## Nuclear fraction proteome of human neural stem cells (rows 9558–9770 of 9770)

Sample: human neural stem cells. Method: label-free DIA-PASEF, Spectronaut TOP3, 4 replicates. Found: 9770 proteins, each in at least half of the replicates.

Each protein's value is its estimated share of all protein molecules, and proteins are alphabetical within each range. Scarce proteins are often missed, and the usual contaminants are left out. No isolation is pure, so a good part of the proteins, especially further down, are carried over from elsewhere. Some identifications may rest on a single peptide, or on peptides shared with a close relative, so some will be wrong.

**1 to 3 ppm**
symbol,accession,description,usual location
ABHD18,Q0P651,Protein ABHD18,secreted
ACP6,Q9NPH0,Lysophosphatidic acid phosphatase type 6,mitochondrion
ACVR1C,Q8NER5,Activin receptor type-1C,membrane
ADAM11,O75078,Disintegrin and metalloproteinase domain-containing protein 11,presynaptic cell membrane and perikaryon
ADAMTS3,O15072,A disintegrin and metalloproteinase with thrombospondin motifs 3,secreted and extracellular space
ADCY9,O60503,Adenylate cyclase type 9,cell membrane
AKAP4,Q5JQC9,A-kinase anchor protein 4,cell projection and cilium
ALKBH3,Q96Q83,Alpha-ketoglutarate-dependent dioxygenase alkB homolog 3,nucleus and cytoplasm
ALKBH8,Q96BT7,tRNA (carboxymethyluridine(34)-5-O)-methyltransferase ALKBH8,cytoplasm and nucleus
ANKIB1,Q9P2G1,Ankyrin repeat and IBR domain-containing protein 1,
ANKRD6,Q9Y2G4,Ankyrin repeat domain-containing protein 6,
APOBEC3F,Q8IUX4,DNA dC->dU-editing enzyme APOBEC-3F,cytoplasm and p-body
ARMC7,Q9H6L4,Armadillo repeat-containing protein 7,
ARSD,P51689,Arylsulfatase D,lysosome
ATG4D,Q86TL0,Cysteine protease ATG4D,cytoplasm and mitochondrion
ATP2B3,Q16720,Plasma membrane calcium-transporting ATPase 3,cell membrane and presynaptic cell membrane
BNIP3,Q12983,BCL2/adenovirus E1B 19 kDa protein-interacting protein 3,mitochondrion
BTBD1,Q9H0C5,BTB/POZ domain-containing protein 1,cytoplasm
BTBD8,Q5XKL5,BTB/POZ domain-containing protein 8,cell projection and axon
BTN2A3P,Q96KV6,Putative butyrophilin subfamily 2 member A3,membrane
C7orf25,Q9BPX7,UPF0415 protein C7orf25,
CALCRL,Q16602,Calcitonin gene-related peptide type 1 receptor,cell membrane
CAMK4,Q16566,Calcium/calmodulin-dependent protein kinase type IV,cytoplasm and nucleus
CAV2,P51636,Caveolin-2,nucleus and cytoplasm
CHCHD5,Q9BSY4,Coiled-coil-helix-coiled-coil-helix domain-containing protein 5,mitochondrion
COCH,O43405,Cochlin,secreted and extracellular space
COX10,Q12887,"Protoheme IX farnesyltransferase, mitochondrial",mitochondrion
COX14,Q96I36,Cytochrome c oxidase assembly protein COX14,mitochondrion
CP,P00450,Ceruloplasmin,secreted
CPAMD8,Q8IZJ3,C3 and PZP-like alpha-2-macroglobulin domain-containing protein 8,secreted and cell membrane
CTU2,Q2VPK5,Cytoplasmic tRNA 2-thiolation protein 2,cytoplasm
CYTH1,Q15438,Cytohesin-1,cell membrane and cytoplasm
DGKK,Q5KSL6,Diacylglycerol kinase kappa,cell membrane
DLX5,P56178,Homeobox protein DLX-5,nucleus
DOCK4,Q8N1I0,Dedicator of cytokinesis protein 4,cell membrane and cell projection
DUSP4,Q13115,Dual specificity protein phosphatase 4,nucleus
DYNLT3,P51808,Dynein light chain Tctex-type 3,nucleus and cytoplasm
EFS,O43281,Embryonal Fyn-associated substrate,
ELAC1,Q9H777,Zinc phosphodiesterase ELAC protein 1,cytoplasm and cytosol
ELAPOR1,Q6UXG2,Endosome/lysosome-associated apoptosis and autophagy regulator 1,cell membrane and late endosome membrane
EML6,Q6ZMW3,Echinoderm microtubule-associated protein-like 6,cytoplasm and cytoskeleton
EPB41L4A,Q9HCS5,Band 4.1-like protein 4A,cytoplasm and cytoskeleton
ERCC6L2,Q5T890,DNA excision repair protein ERCC-6-like 2,nucleus and cytoplasm
FABP3,P05413,"Fatty acid-binding protein, heart",cytoplasm
FAM168B,A1KXE4,Myelin-associated neurite-outgrowth inhibitor,cytoplasm and perinuclear region
FBXO34,Q9NWN3,F-box only protein 34,
FBXO41,Q8TF61,F-box only protein 41,
FDX1,P10109,"Adrenodoxin, mitochondrial",mitochondrion
FLVCR2,Q9UPI3,Choline/ethanolamine transporter FLVCR2,cell membrane and mitochondrion
FRS3,O43559,Fibroblast growth factor receptor substrate 3,membrane
FYCO1,Q9BQS8,FYVE and coiled-coil domain-containing protein 1,cytoplasmic vesicle and autophagosome
GDPGP1,Q6ZNW5,GDP-D-glucose phosphorylase 1,cytoplasm
GFRA3,O60609,GDNF family receptor alpha-3,cell membrane
GLMP,Q8WWB7,Glycosylated lysosomal membrane protein,lysosome
GLYATL1,Q969I3,Glycine N-acyltransferase-like protein 1,
GRIN2C,Q14957,"Glutamate receptor ionotropic, NMDA 2C",cell membrane and postsynaptic cell membrane
GUCY1A2,P33402,Guanylate cyclase soluble subunit alpha-2,cytoplasm
HCN4,Q9Y3Q4,Potassium/sodium hyperpolarization-activated cyclic nucleotide-gated channel 4,cell membrane
HSD11B2,P80365,11-beta-hydroxysteroid dehydrogenase type 2,microsome and endoplasmic reticulum
IPMK,Q8NFU5,Inositol polyphosphate multikinase,nucleus
IRF7,Q92985,Interferon regulatory factor 7,nucleus and cytoplasm
ITGAX,P20702,Integrin alpha-X,membrane
ITPKA,P23677,Inositol-trisphosphate 3-kinase A,cytoplasm and cytoskeleton
KCTD7,Q96MP8,BTB/POZ domain-containing protein KCTD7,cell membrane and cytoplasm
KLHDC10,Q6PID8,Kelch domain-containing protein 10,nucleus and cytoplasm
KLHL24,Q6TFL4,Kelch-like protein 24,perikaryon and cell projection
LAGE3,Q14657,EKC/KEOPS complex subunit LAGE3,cytoplasm and nucleus
LRRN2,O75325,Leucine-rich repeat neuronal protein 2,membrane
MAGEL2,Q9UJ55,MAGE-like protein 2,early endosome and cytoplasm
MEGF6,O75095,Multiple epidermal growth factor-like domains protein 6,secreted
METAP1D,Q6UB28,"Methionine aminopeptidase 1D, mitochondrial",mitochondrion
MFSD14B,Q5SR56,Hippocampus abundant transcript-like protein 1,membrane
MICU3,Q86XE3,"Calcium uptake protein 3, mitochondrial",mitochondrion
MUC16,Q8WXI7,Mucin-16,cell membrane and secreted
MYL12A,P19105,Myosin regulatory light chain 12A,
NAT1,P18440,Arylamine N-acetyltransferase 1,cytoplasm
NBR1,Q14596,Next to BRCA1 gene 1 protein,cytoplasm and cytoplasmic vesicle
ONECUT2,O95948,One cut domain family member 2,nucleus
OPLAH,O14841,5-oxoprolinase,cytoplasm and cytosol
PAFAH2,Q99487,"Platelet-activating factor acetylhydrolase 2, cytoplasmic",cytoplasm and membrane
PAIP2B,Q9ULR5,Polyadenylate-binding protein-interacting protein 2B,
PCDHGA3,Q9Y5H0,Protocadherin gamma-A3,cell membrane
PHLDB3,Q6NSJ2,Pleckstrin homology-like domain family B member 3,
PIK3R3,Q92569,Phosphatidylinositol 3-kinase regulatory subunit gamma,
PNPLA4,P41247,Patatin-like phospholipase domain-containing protein 4,mitochondrion
PPP2R2B,Q00005,Serine/threonine-protein phosphatase 2A 55 kDa regulatory subunit B beta isoform,cytoplasm and cytoskeleton
PTER,Q96BW5,N-acetyltaurine hydrolase,cytoplasm and cytosol
PTPN18,Q99952,Tyrosine-protein phosphatase non-receptor type 18,nucleus and cytoplasm
RAB25,P57735,Ras-related protein Rab-25,cell membrane and cytoplasmic vesicle
RASSF4,Q9H2L5,Ras association domain-containing protein 4,
RFNG,Q9Y644,"Beta-1,3-N-acetylglucosaminyltransferase radical fringe",Golgi
RHBDF2,Q6PJF5,Inactive rhomboid protein 2,endoplasmic reticulum and cell membrane
RHOF,Q9HBH0,Rho-related GTP-binding protein RhoF,cell membrane and cytoplasm
RIMBP2,O15034,RIMS-binding protein 2,cell membrane and synapse
RIMS2,Q9UQ26,Regulating synaptic membrane exocytosis protein 2,cell membrane and synapse
RNF157,Q96PX1,E3 ubiquitin ligase RNF157,cytoplasm
RNF7,Q9UBF6,RING-box protein 2,cytoplasm and nucleus
RWDD2A,Q9UIY3,RWD domain-containing protein 2A,
SDHAF4,Q5VUM1,"Succinate dehydrogenase assembly factor 4, mitochondrial",mitochondrion
SERPINI1,Q99574,Neuroserpin,secreted and cytoplasmic vesicle
SH2D4A,Q9H788,SH2 domain-containing protein 4A,cytoplasm
SNCAIP,Q9Y6H5,Synphilin-1,cytoplasm
SPRYD3,Q8NCJ5,SPRY domain-containing protein 3,
SPSB4,Q96A44,SPRY domain-containing SOCS box protein 4,cytoplasm and cytosol
SS18L2,Q9UHA2,SS18-like protein 2,
ST18,O60284,Suppression of tumorigenicity 18 protein,nucleus
ST3GAL4,Q11206,"CMP-N-acetylneuraminate-beta-galactosamide-alpha-2,3-sialyltransferase 4",Golgi and secreted
STARD5,Q9NSY2,StAR-related lipid transfer protein 5,
SUSD2,Q9UGT4,Sushi domain-containing protein 2,cell membrane
SYDE2,Q5VT97,Rho GTPase-activating protein SYDE2,
SYN1,P17600,Synapsin-1,synapse and Golgi
SYN3,O14994,Synapsin-3,cytoplasmic vesicle and secretory vesicle
TAF4B,Q92750,Transcription initiation factor TFIID subunit 4B,nucleus and cytoplasm
TAF9B,Q9HBM6,Transcription initiation factor TFIID subunit 9B,nucleus
TCEAL5,Q5H9L2,Transcription elongation factor A protein-like 5,nucleus
TEPSIN,Q96N21,AP-4 complex accessory subunit Tepsin,Golgi and cytoplasmic vesicle
TMEM141,Q96I45,Transmembrane protein 141,membrane
TNFRSF10C,O14798,Tumor necrosis factor receptor superfamily member 10C,cell membrane
TNFRSF1A,P19438,Tumor necrosis factor receptor superfamily member 1A,cell membrane and Golgi
TOB2,Q14106,Protein Tob2,cytoplasm
TRMT44,Q8IYL2,Probable tRNA (uracil-O(2)-)-methyltransferase,cytoplasm
TTBK2,Q6IQ55,Tau-tubulin kinase 2,cell projection and cilium
TULP4,Q9NRJ4,Tubby-related protein 4,cytoplasm
UBXN8,O00124,UBX domain-containing protein 8,endoplasmic reticulum
UGT3A2,Q3SY77,UDP-glucuronosyltransferase 3A2,membrane
ULK4,Q96C45,Serine/threonine-protein kinase ULK4,
UPP1,Q16831,Uridine phosphorylase 1,
UVRAG,Q9P2Y5,UV radiation resistance-associated gene protein,late endosome and lysosome
VSTM2L,Q96N03,V-set and transmembrane domain-containing protein 2-like protein,
XKR7,Q5GH72,XK-related protein 7,cell membrane
ZBTB41,Q5SVQ8,Zinc finger and BTB domain-containing protein 41,nucleus
ZC3H12C,Q9C0D7,Probable ribonuclease ZC3H12C,
ZIC3,O60481,Zinc finger protein ZIC 3,nucleus and cytoplasm
ZNF2,Q9BSG1,Zinc finger protein 2,nucleus
ZNF214,Q9UL59,Zinc finger protein 214,nucleus
ZNF33B,Q06732,Zinc finger protein 33B,nucleus
ZNF398,Q8TD17,Zinc finger protein 398,nucleus
ZNF430,Q9H8G1,Zinc finger protein 430,nucleus
ZNF467,Q7Z7K2,Zinc finger protein 467,nucleus
ZNF514,Q96K75,Zinc finger protein 514,nucleus
ZNF557,Q8N988,Zinc finger protein 557,nucleus
ZNF658,Q5TYW1,Zinc finger protein 658,nucleus
ZNF682,O95780,Zinc finger protein 682,nucleus
ZNF823,P16415,Zinc finger protein 823,nucleus
ZNF837,Q96EG3,Zinc finger protein 837,nucleus
ZNF888,P0CJ79,Zinc finger protein 888,nucleus
ZSWIM8,A7E2V4,Zinc finger SWIM domain-containing protein 8,cytoplasm and cytosol

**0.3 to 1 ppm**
gene,accession,description,usual location
AMN1,Q8IY45,Protein AMN1 homolog,
ATP6V0A4,Q9HBG4,V-type proton ATPase 116 kDa subunit a 4,apical cell membrane and basolateral cell membrane
C3,P01024,Complement C3,secreted and cell surface
CAMK2B,Q13554,Calcium/calmodulin-dependent protein kinase type II subunit beta,cytoplasm and cytoskeleton
CBX7,O95931,Chromobox protein homolog 7,nucleus
CCDC186,Q7Z3E2,Coiled-coil domain-containing protein 186,
CPEB4,Q17RY0,Cytoplasmic polyadenylation element-binding protein 4,cytoplasm and cell projection
DUSP9,Q99956,Dual specificity protein phosphatase 9,cytoplasm
DZIP1L,Q8IYY4,Cilium assembly protein DZIP1L,cytoplasm and cytoskeleton
EDEM2,Q9BV94,ER degradation-enhancing alpha-mannosidase-like protein 2,endoplasmic reticulum
ERBB4,Q15303,Receptor tyrosine-protein kinase erbB-4,cell membrane and nucleus
FAM200A,Q8TCP9,Protein FAM200A,membrane
FBXO44,Q9H4M3,F-box only protein 44,
FOS,P01100,Protein c-Fos,nucleus and endoplasmic reticulum
FOXO3B,A0A2Z4LIS9,Forkhead box protein O3B,cytoplasm and cytosol
FST,P19883,Follistatin,secreted and nucleus
FUZ,Q9BT04,Protein fuzzy homolog,cytoplasm and cytoskeleton
KCTD20,Q7Z5Y7,BTB/POZ domain-containing protein KCTD20,cytoplasm
LTBP3,Q9NS15,Latent-transforming growth factor beta-binding protein 3,secreted and extracellular space
MAP7D2,Q96T17,MAP7 domain-containing protein 2,cytoplasm and cytoskeleton
MDM4,O15151,Protein Mdm4,nucleus
ME1,P48163,NADP-dependent malic enzyme,cytoplasm
NEUROG1,Q92886,Neurogenin-1,nucleus
OLFML3,Q9NRN5,Olfactomedin-like protein 3,secreted
PER1,O15534,Period circadian protein homolog 1,nucleus and cytoplasm
PIPOX,Q9P0Z9,Peroxisomal sarcosine oxidase,peroxisome
PLAGL1,Q9UM63,Zinc finger protein PLAGL1,nucleus
PLD1,Q13393,Phospholipase D1,cytoplasm and perinuclear region
PMS2CL,Q68D20,Protein PMS2CL,
PRRT2,Q7Z6L0,Proline-rich transmembrane protein 2,cell membrane and presynaptic cell membrane
PRUNE2,Q8WUY3,Protein prune homolog 2,cytoplasm
RGS19,P49795,Regulator of G-protein signaling 19,membrane
RIMKLB,Q9ULI2,Beta-citrylglutamate synthase B,cytoplasm
RNASEL,Q05823,2-5A-dependent ribonuclease,cytoplasm and mitochondrion
RPS6KC1,Q96S38,Ribosomal protein S6 kinase delta-1,cytoplasm and membrane
SEC14L4,Q9UDX3,SEC14-like protein 4,
SH2D3C,Q8N5H7,SH2 domain-containing protein 3C,cytoplasm and cell membrane
SLC36A4,Q6YBV0,Neutral amino acid uniporter 4,lysosome
SLC41A1,Q8IVJ1,Solute carrier family 41 member 1,cell membrane and basolateral cell membrane
SLC7A2,P52569,Cationic amino acid transporter 2,cell membrane
SOX10,P56693,Transcription factor SOX-10,cytoplasm and nucleus
SPTLC3,Q9NUV7,Serine palmitoyltransferase 3,endoplasmic reticulum
SSH3,Q8TE77,Protein phosphatase Slingshot homolog 3,cytoplasm and cytoskeleton
STIMATE,Q86TL2,Store-operated calcium entry regulator STIMATE,endoplasmic reticulum
STMN2,Q93045,Stathmin-2,cytoplasm and perinuclear region
SULT1A1,P50225,Sulfotransferase 1A1,cytoplasm
TAB3,Q8N5C8,TGF-beta-activated kinase 1 and MAP3K7-binding protein 3,
TAFAZZIN,Q16635,Tafazzin,mitochondrion and cytoplasm
TBKBP1,A7MCY6,TANK-binding kinase 1-binding protein 1,
TET2,Q6N021,Methylcytosine dioxygenase TET2,nucleus and chromosome
TRAF5,O00463,TNF receptor-associated factor 5,cytoplasm and cytosol
TYSND1,Q2T9J0,Peroxisomal leader peptide-processing protease,peroxisome
UMAD1,C9J7I0,UBAP1-MVB12-associated (UMA)-domain containing protein 1,
YAE1,Q9NRH1,Protein YAE1 homolog,cytoplasm and nucleus
ZNF416,Q9BWM5,Zinc finger protein 416,nucleus
ZNF549,Q6P9A3,Zinc finger protein 549,nucleus
ZNF718,Q3SXZ3,Zinc finger protein 718,nucleus
ZNF728,P0DKX0,Zinc finger protein 728,
ZNF814,B7Z6K7,Zinc finger protein 814,

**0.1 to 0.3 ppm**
gene,protein id,protein name,usual location
ENTPD5,O75356,Nucleoside diphosphate phosphatase ENTPD5,endoplasmic reticulum and secreted
FBXW2,Q9UKT8,F-box/WD repeat-containing protein 2,
GSTM5,P46439,Glutathione S-transferase Mu 5,cytoplasm
IGFBP4,P22692,Insulin-like growth factor-binding protein 4,secreted
METTL24,Q5JXM2,Probable methyltransferase-like protein 24,secreted
OLFML2B,Q68BL8,Olfactomedin-like protein 2B,secreted

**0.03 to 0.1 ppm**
gene,accession,protein
ETNK2,Q9NVF9,Ethanolamine kinase 2